Caenorhabditis elegans rnr-2, Ribonucleoside-diphosphate reductase small chain

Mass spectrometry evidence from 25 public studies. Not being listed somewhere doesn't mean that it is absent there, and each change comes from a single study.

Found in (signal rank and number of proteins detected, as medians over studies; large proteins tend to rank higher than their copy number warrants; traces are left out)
- embryo  #250 of 1900 (1 study)
- whole animal  #1100 of 4700 (4 studies, 840 to 1600)
- whole organism  #1100 of 3800 (7 studies, 180 to 2000)
- gravid adult  #1100 of 3400 (1 study)
- larva  #1200 of 3300 (1 study)
- whole body  #1600 of 5100 (8 studies, middle half 780 to 2100)
- gonad  #1700 of 2700 (1 study)
- L4 larva  #2700 of 6000 (1 study)
- young adult  #3200 of 5200 (2 studies, 3000 to 3400)

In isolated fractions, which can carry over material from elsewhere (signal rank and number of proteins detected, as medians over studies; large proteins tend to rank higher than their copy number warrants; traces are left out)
- whole animal, insoluble fraction  #1000 of 3900 (1 study)

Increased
- day 6 vs day 0, wild type, in insoluble protein aggregates from Caenorhabditis elegans: 3.7× (n=3)
- day 5 vs day 1 of adulthood, wild type, in whole adult C. elegans worms: 4.5× (n=4)
- day 15 vs day 1 of adulthood, wild type, in whole adult C. elegans worms: 2× (n=4)
- adult day 12 vs adult day 2, both control RNAi, in whole adult Caenorhabditis elegans worms fed E. coli HT115: 1.7× (n=5)

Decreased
- rpn-6 RNAi vs empty vector RNAi, in whole day 5 adult Caenorhabditis elegans worms: 1.8× (n=3)

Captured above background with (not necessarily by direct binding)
- anti-Lys48-linked polyubiquitin IP vs anti-FLAG control IP, in immunoprecipitates from wild-type Caenorhabditis elegans at day 5 of adulthood: quantified only in K48 polyUb IP (n=3)